== Mus musculus Axin1 – Axin-1 ==

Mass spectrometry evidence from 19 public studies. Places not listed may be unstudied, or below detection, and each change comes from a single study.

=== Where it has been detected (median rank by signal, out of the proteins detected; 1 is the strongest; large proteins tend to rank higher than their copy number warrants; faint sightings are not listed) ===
  CGR8 cells; #3200 of 6000 (1 study)
  pancreatic cancer cells; #3500 of 7100 (1 study)
  pancreas; #4600 of 7900 (1 study)
  E0771 cells; #4000 of 6000 (1 study)
  glomerulus; #4200 of 6300 (1 study)
  bone marrow inflammatory monocytes; #4500 of 6700 (1 study)
  embryonic stem cells; #4800 of 7200 (1 study)
  glomeruli; #5900 of 9700 (1 study)
  IMG microglial cells; #5500 of 8300 (1 study)
  striatum; #6000 of 8800 (1 study)

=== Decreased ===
  anti-CD40 + IL-4 (40 h) vs naive [B cells purified from lymph nodes of adult C57BL/6 mice]: 1.9× (n=3)
  anti-IgM (40 h) vs naive [B cells purified from lymph nodes of adult C57BL/6 mice]: 1.6× (n=3)
  anti-IgM + anti-CD40 (40 h) vs naive [B cells purified from lymph nodes of adult C57BL/6 mice]: 2.9× (n=3)
  wild-type C. rodentium-attached cells (6 dpi) vs uninfected [EpCAM+ colonic epithelial cells sorted from distal colon of C57BL/6 mice]: 1.4× (n=3)
  CRM12 C. rodentium-attached cells (6 dpi) vs uninfected [EpCAM+ colonic epithelial cells sorted from distal colon of C57BL/6 mice]: 1.5× (n=3)
  low arginine vs normal arginine medium, both with DMSO [mouse MBEC4 brain microvascular endothelial cells]: 1.7× (n=3)
  cerulein-induced acute pancreatitis vs sham [pancreas of mice]: 1.6× (n=6)
  round spermatids vs late diplotene spermatocytes [sorted male germ cells from mouse testis]: 1.6× (n=3)

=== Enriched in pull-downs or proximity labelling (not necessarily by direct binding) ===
  anti-beta-catenin pull-down vs IgG control pull-down, in wild-type cells [BCR-ABL1 transformed mouse pre-B leukemia cells expressing Ikzf1 and Ikzf3 (non-targeting control CRISPR), anti-beta-catenin pull-downs vs BCR-ABL1 transformed mouse pre-B leukemia cells expressing Ikzf1 and Ikzf3 (non-targeting control CRISPR), anti-IgG control pull-downs]: quantified only in WT beta-catenin IP (n=3)
  anti-beta-catenin pull-down vs IgG control pull-down, in Ikzf1/Ikzf3 knockout cells [BCR-ABL1 transformed mouse pre-B leukemia cells with Ikzf1 and Ikzf3 dual CRISPR knockout, anti-beta-catenin pull-downs vs BCR-ABL1 transformed mouse pre-B leukemia cells with Ikzf1 and Ikzf3 dual CRISPR knockout, anti-IgG control pull-downs]: quantified only in KO beta-catenin IP (n=3)
  anti-beta-catenin pull-down vs control IgG [immunoprecipitates from BCR-ABL1-transformed mouse pre-B leukemia cells with inducible beta-catenin stabilization]: quantified only in beta-catenin IP (n=3)
  PSD95 intrabody-TurboID vs control TurboID, wild-type mice, 1 month [biotinylated proteins captured from hippocampal CA1 pyramidal neurons of mice]: 2.5× (n=4)
  PSD95 intrabody-TurboID vs control TurboID, AppNL-G-F mice, 1 month [biotinylated proteins captured from hippocampal CA1 pyramidal neurons of mice]: 2.6× (n=4)
  PSD95 intrabody-TurboID vs control TurboID, AppNL-G-F mice, 6 months [biotinylated proteins captured from hippocampal CA1 pyramidal neurons of mice]: 2.4× (n=4)
  Homer1 intrabody-TurboID vs control TurboID [biotinylated proteins captured from hippocampal CA1 pyramidal neurons of mice]: 5.2× (n=4)
  cilia-targeted BioID2 vs BioID2 alone, both wild type [streptavidin pull-downs from biotin-labelled mouse IMCD3 cells]: 5.1× (n=6, technical repeats)
  cilia-targeted BioID2 vs BioID2 alone, in Dlg1 knockout cells [streptavidin pull-downs from mouse IMCD3 cells expressing BioID2 fusion constructs]: 2.3× (n=6, technical repeats)

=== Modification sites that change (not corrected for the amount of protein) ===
  S485 phosphorylation (O35625): EPO vs untreated, wild-type JAK2 [mouse Ba/F3 pro-B cells expressing JAK2]: quantified only in WT untreated (n=4)
  S492 phosphorylation (O35625): Ybx1 shRNA knockdown vs non-targeting shRNA [mouse Ba/F3 pro-B cells expressing JAK2 V617F]: 2× lower (n=4)
  S75 and/or S77 and/or T79 phosphorylation (O35625): ruxolitinib and EPO vs EPO alone, wild-type JAK2 [mouse Ba/F3 pro-B cells expressing JAK2]: 1.9× higher (n=4)
  T480 phosphorylation (O35625): JAK2 V617F vs wild-type JAK2, both untreated [mouse Ba/F3 pro-B cells expressing JAK2]: quantified only in WT untreated (n=4)
  T480 phosphorylation (O35625): EPO vs untreated, wild-type JAK2 [mouse Ba/F3 pro-B cells expressing JAK2]: quantified only in WT untreated (n=4)
  T79 phosphorylation (O35625): dexamethasone vs untreated, both unstimulated [mouse 3T3-L1 adipocytes differentiated in culture]: 3.4× lower (n=4)
  T79 phosphorylation (O35625): Ybx1 shRNA knockdown vs non-targeting shRNA [mouse Ba/F3 pro-B cells expressing JAK2 V617F]: quantified only in Ybx1 knockdown (n=4)